**Bos taurus SERPINF1, Pigment epithelium-derived factor**

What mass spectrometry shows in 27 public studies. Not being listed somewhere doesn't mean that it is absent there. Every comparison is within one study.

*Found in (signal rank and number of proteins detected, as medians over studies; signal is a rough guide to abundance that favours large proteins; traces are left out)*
- vitreous humor: no. 17 of 1200 (1 study)
- long bone: no. 8 of 90 (1 study)
- blood serum: no. 29 of 400 (1 study)
- blood plasma: no. 100 of 220 (2 studies, 98 to 110)
- foodcrust: no. 130 of 230 (1 study)
- kefir (microbial community with Bos taurus): no. 170 of 390 (1 study)
- cottage cheese (microbial community with Bos taurus): no. 260 of 700 (1 study)
- yogurt (microbial community with Bos taurus): no. 240 of 580 (1 study)
- milk: no. 210 of 410 (2 studies, 190 to 230)
- milk (Bos mutus with Bos taurus): no. 220 of 410 (1 study)
- submandibular gland: no. 650 of 3100 (1 study)
- 8-12 cell embryo: no. 530 of 1600 (1 study)
- rumen wall: no. 330 of 560 (1 study)
- testis: no. 1000 of 4400 (1 study)
- arcuate nucleus: no. 1000 of 4300 (1 study)
- rumen epithelium: no. 870 of 3000 (1 study)
- Brie cheese (microbial community with Bos taurus): no. 610 of 1400 (1 study)
- corpus luteum: no. 720 of 1700 (1 study)
- soft palate epithelial cells (Bos taurus with Foot-and-mouth disease virus): no. 900 of 2400 (1 study)
- kidney: no. 1500 of 5200 (1 study)
- skeletal muscle: no. 640 of 940 (1 study)
- 4-6 cell embryo: no. 900 of 1600 (1 study)
- anterior pituitary: no. 1400 of 3800 (1 study)
- blastocyst: no. 1300 of 2300 (1 study)

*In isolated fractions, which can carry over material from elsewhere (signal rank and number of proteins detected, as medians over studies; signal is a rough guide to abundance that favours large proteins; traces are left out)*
- bone, guanidine HCl extract: no. 13 of 620 (1 study)
- bone, hydroxylamine extract: no. 15 of 410 (1 study)
- bone, hydroxylamine extract of residue: no. 17 of 290 (1 study)
- fetal bovine serum, small extracellular vesicles: no. 61 of 800 (1 study)
- BL20 cells, extracellular vesicles (Bos taurus with Theileria annulata): no. 94 of 810 (1 study)
- ovarian medulla, decellularized extracellular matrix: no. 250 of 2200 (1 study)
- blood serum, filter-retained particles: no. 210 of 1100 (1 study)
- ovarian cortex, decellularized extracellular matrix: no. 420 of 1900 (1 study)
- endometrium, decellularized extracellular matrix: no. 510 of 1900 (1 study)

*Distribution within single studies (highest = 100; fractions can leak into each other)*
- ovarian medulla decellularized extracellular matrix 100, ovarian cortex decellularized extracellular matrix 59, endometrium decellularized extracellular matrix 40, oviduct decellularized extracellular matrix 23

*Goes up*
- small extracellular vesicles isolated by ultracentrifugation from foetal bovine serum; heat inactivation after EV depletion vs no heat inactivation: 2.4-fold (n=3)
- primary bovine myoblast lines derived from skeletal muscle and expanded in culture; conventional differentiation medium vs undifferentiated myoblasts in myoblast medium: 1.8-fold (n=2)

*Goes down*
- blood serum of dairy cows; subclinical mastitis vs healthy: 1.4-fold (n=10)
- blood serum of dairy cows; clinical mastitis vs healthy: 1.3-fold (n=10)

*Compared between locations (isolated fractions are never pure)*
- Bos taurus decellularized extracellular matrix; endometrium vs oviduct: 1.7-fold higher (n=10)
- Bos taurus decellularized extracellular matrix; ovarian cortex vs ovarian medulla: 1.7-fold lower (n=10)